## 5-Hydroxytryptophan

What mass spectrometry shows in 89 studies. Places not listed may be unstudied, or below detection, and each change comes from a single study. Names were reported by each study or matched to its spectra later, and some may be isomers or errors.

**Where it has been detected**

* blood serum (Homo sapiens): 12 studies
* blood plasma (Homo sapiens): 11 studies
* urine (Homo sapiens): 4 studies
* blood plasma (Mus musculus): 4 studies
* cecal contents (Mus musculus): 4 studies
* feces (Homo sapiens): 3 studies
* liver (Mus musculus): 3 studies
* feces (Mus musculus): 3 studies
* blood serum (Mus musculus): 3 studies
* blood serum (Canis lupus familiaris): 2 studies
* blood (Homo sapiens): 2 studies
* urine (Mus musculus): 2 studies
* feces (microbial community with Homo sapiens): 2 studies
* eggs (Aedes albopictus): 1 study
* whole animal (Aphaenogaster picea): 1 study
* whole animal (Caenorhabditis elegans): 1 study
* feces (Canis lupus familiaris): 1 study
* cultured cells (Eggerthella lenta): 1 study
* fruit (Eriobotrya japonica): 1 study
* cultured cells (Fusobacterium nucleatum): 1 study
* pancreas (Homo sapiens): 1 study
* keratinocytes (Homo sapiens): 1 study
* sputum (Homo sapiens): 1 study
* pancreatic cyst fluid (Homo sapiens): 1 study
* fibroblasts (Homo sapiens): 1 study
* pluripotent stem cells (Homo sapiens): 1 study
* induced neurons (Homo sapiens): 1 study
* HT-29 cells (Homo sapiens): 1 study
* breast milk (Homo sapiens): 1 study
* xenograft tumor (Homo sapiens with Mus musculus): 1 study
* HOG cells (Homo sapiens): 1 study
* intestinal lumen (Homo sapiens): 1 study
* stool (Homo sapiens): 1 study
* thyroid (Homo sapiens): 1 study
* esophagus (Homo sapiens): 1 study
* BT-549 cells (Homo sapiens): 1 study
* iPSC-derived microglia (Homo sapiens): 1 study
* red blood cells (Homo sapiens): 1 study
* NIH-3T3 cells (Mus musculus): 1 study
* placenta (Mus musculus): 1 study
* hypothalamus (Mus musculus): 1 study
* nucleus accumbens (Mus musculus): 1 study
* cecal contents (Mus musculus with Bacteroides thetaiotaomicron with Collinsella aerofaciens with Eubacterium rectale with Parabacteroides distasonis with Edwardsiella tarda): 1 study
* cecal contents (Mus musculus with Bacteroides thetaiotaomicron with Collinsella aerofaciens with Eubacterium rectale with Parabacteroides distasonis with Edwardsiella tarda with Clostridium sporogenes): 1 study
* cecal contents (Mus musculus with Bacteroides thetaiotaomicron): 1 study
* cecal contents (Mus musculus with Clostridium sporogenes): 1 study
* cecal contents (Mus musculus with Anaerostipes sp.): 1 study
* cecal contents (Mus musculus with Citrobacter portucalensis): 1 study
* feces (Mus musculus with Bacteroides thetaiotaomicron with Collinsella aerofaciens with Eubacterium rectale with Parabacteroides distasonis with Edwardsiella tarda): 1 study
* feces (Mus musculus with Bacteroides thetaiotaomicron with Collinsella aerofaciens with Eubacterium rectale with Parabacteroides distasonis with Edwardsiella tarda with Clostridium sporogenes): 1 study
* feces (Mus musculus with Bacteroides thetaiotaomicron): 1 study
* feces (Mus musculus with Clostridium sporogenes): 1 study
* feces (Mus musculus with Anaerostipes sp.): 1 study
* feces (Mus musculus with Citrobacter portucalensis): 1 study
* blood serum (Mus musculus with Bacteroides thetaiotaomicron with Collinsella aerofaciens with Eubacterium rectale with Parabacteroides distasonis with Edwardsiella tarda): 1 study
* blood serum (Mus musculus with Bacteroides thetaiotaomicron with Collinsella aerofaciens with Eubacterium rectale with Parabacteroides distasonis with Edwardsiella tarda with Clostridium sporogenes): 1 study
* blood serum (Mus musculus with Anaerostipes sp.): 1 study
* blood serum (Mus musculus with Citrobacter portucalensis): 1 study
* urine (Mus musculus with Bacteroides thetaiotaomicron with Collinsella aerofaciens with Eubacterium rectale with Parabacteroides distasonis with Edwardsiella tarda): 1 study
* urine (Mus musculus with Bacteroides thetaiotaomicron with Collinsella aerofaciens with Eubacterium rectale with Parabacteroides distasonis with Edwardsiella tarda with Clostridium sporogenes): 1 study
* urine (Mus musculus with Bacteroides thetaiotaomicron): 1 study
* urine (Mus musculus with Clostridium sporogenes): 1 study
* urine (Mus musculus with Anaerostipes sp.): 1 study
* urine (Mus musculus with Citrobacter portucalensis): 1 study
* small intestine (Mus musculus): 1 study
* extensor digitorum longus muscle (Mus musculus): 1 study
* soleus muscle (Mus musculus): 1 study
* brain (Mus musculus): 1 study
* brain (Rattus norvegicus): 1 study
* amniotic fluid (Rattus norvegicus): 1 study
* gastrocnemius muscle (Rattus norvegicus): 1 study
* heart (Rattus norvegicus): 1 study
* liver (Rattus norvegicus): 1 study
* lung (Rattus norvegicus): 1 study
* blood plasma (Sorex araneus): 1 study
* blood plasma (Tamiasciurus hudsonicus): 1 study
* flag leaf (Triticum aestivum): 1 study
* cultured cells (Veillonella parvula): 1 study

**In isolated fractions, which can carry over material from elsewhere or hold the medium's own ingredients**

* leaf, apoplastic fluid (Arabidopsis thaliana): 1 study
* cultured cells, culture medium (Eggerthella lenta): 1 study
* cultured cells, culture medium (Escherichia coli): 1 study
* breast milk, fat fraction (Homo sapiens): 1 study
* breast milk, skim fraction (Homo sapiens): 1 study
* BT-549 cells, culture medium (Homo sapiens): 1 study
* MDA-MB-231 cells, culture medium (Homo sapiens): 1 study
* cultured cells, culture medium (Veillonella parvula): 1 study
* reactor water, culture medium (microbial community): 1 study

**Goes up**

* high-fat diet (placebo water) vs chow diet — cecal contents of 129S1/SvImJ mice — 1.6x (n=4)
* 48 h vs 6 h of growth in Mega-R medium — anaerobic liquid cultures of Eggerthella lenta (cells and medium) — 1.9x (n=3)
* high temperature vs control temperature, 7 days — flag leaves of bread wheat cultivar Sonalika — 12x (n=6)
* high temperature vs control temperature, 7 days — flag leaves of stay-green bread wheat genotype — 4.5x (n=6)
* high temperature vs control temperature, 10 days — flag leaves of stay-green bread wheat genotype — 3.2x (n=6)
* 42 days of cold storage vs 1 day — leukodepleted packed red blood cells from healthy adult donors in ACD-A/AS-3 additive solution, cold-stored — 1.7x (n=6)
* fasting for 4 hours vs fed ad libitum — whole Caenorhabditis elegans worms — 2x (n=3)

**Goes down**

* Snell dwarf vs normal — plasma of fasted young adult male mice of the Snell line — 2.9x (n=6)
* everolimus week 4 vs baseline — serum of patients with advanced renal cell carcinoma — 2.8x (n=58)
* six-member bacterial community vs germ-free — serum of adult male Swiss Webster mice — 1.7x (n=5)
* metronidazole vs placebo, both on high-fat diet — cecal contents of C57BL/6J mice — 3.5x (n=4)
* five-member bacterial community vs germ-free — cecal contents of adult male Swiss Webster mice — 1.6x (n=9)
* six-member bacterial community vs germ-free — cecal contents of adult male Swiss Webster mice — 1.9x (n=9)
* conventional microbiota vs germ-free — feces of adult male Swiss Webster mice — 1.7x (n=3)
* specific pathogen free microbiota vs germ-free — feces of adult male C57BL/6 mice — 7x (n=6)
* 2 weeks before death vs more than 12 weeks before death — urine of patients with lung cancer — 2x (n=18)